== Calretinin (Calb2), Rattus norvegicus [P47728] ==

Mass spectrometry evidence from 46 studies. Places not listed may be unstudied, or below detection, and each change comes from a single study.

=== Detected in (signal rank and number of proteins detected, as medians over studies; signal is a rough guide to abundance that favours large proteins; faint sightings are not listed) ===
- cochlea [rank 70 of 2000 (1 study)]
- lateral septum [rank 120 of 3800 (1 study)]
- spinal cord [rank 160 of 5500 (4 studies, 46 to 260)]
- retina [rank 63 of 690 (1 study)]
- spinal dorsal horn [rank 120 of 1700 (1 study)]
- medial amygdala [rank 250 of 4500 (1 study)]
- trigeminal ganglion [rank 290 of 4800 (1 study)]
- nucleus accumbens [rank 360 of 5900 (2 studies, 220 to 500)]
- cerebellum molecular layer [rank 400 of 5100 (1 study)]
- brain [rank 370 of 3200 (9 studies, middle half 220 to 440)]
- ependymal cells [rank 240 of 1100 (1 study)]
- neurointermediate lobe of pituitary [rank 680 of 7400 (2 studies, 430 to 930)]
- cerebellar white matter [rank 620 of 4900 (1 study)]
- ovary [rank 440 of 2400 (1 study)]
- cerebral cortex [rank 690 of 3900 (1 study)]
- frontal cortex [rank 880 of 5800 (2 studies, 350 to 1400)]
- visual cortex [rank 570 of 1900 (1 study)]
- skeletal muscle [rank 550 of 1700 (1 study)]
- hippocampus [rank 910 of 4200 (10 studies, middle half 560 to 1300)]
- cortical neurons [rank 960 of 3300 (2 studies, 950 to 980)]
- neocortex [rank 960 of 3300 (1 study)]
- medial prefrontal cortex [rank 1300 of 4500 (1 study)]
- testis [rank 1100 of 3100 (3 studies, 790 to 2200)]
- colon [rank 1100 of 1800 (1 study)]

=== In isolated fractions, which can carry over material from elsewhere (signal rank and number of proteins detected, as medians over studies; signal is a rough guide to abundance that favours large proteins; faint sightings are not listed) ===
- prefrontal cortex, synaptosol [rank 220 of 850 (1 study)]
- frontal cortex, synaptosomes [rank 630 of 6700 (1 study)]
- prefrontal cortex, cytosol [rank 270 of 1200 (2 studies, 270 to 280)]
- hippocampus, synaptoneurosomes [rank 930 of 3800 (1 study)]

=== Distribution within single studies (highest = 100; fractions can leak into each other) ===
- heart 100, skeletal muscle 34, kidney 14, brain 12, down to testis 8

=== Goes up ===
- NHE6 knockout vs wild type — hippocampus of 8.5-month-old male rats — 1.5-fold (n=7)

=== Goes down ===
- TNBS-induced ulcerative colitis vs untreated control — colon tissue of rats — 2.2-fold (n=3)

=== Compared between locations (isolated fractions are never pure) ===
- brain vs liver — Rattus norvegicus — quantified only in brain (n=3)
- kidney vs lung — Rattus norvegicus — 5.5-fold higher (n=8, technical repeats)
- skeletal muscle vs heart — Rattus norvegicus — 2.5-fold lower (n=8, technical repeats)
- testis vs kidney — Rattus norvegicus — quantified only in testis (n=4)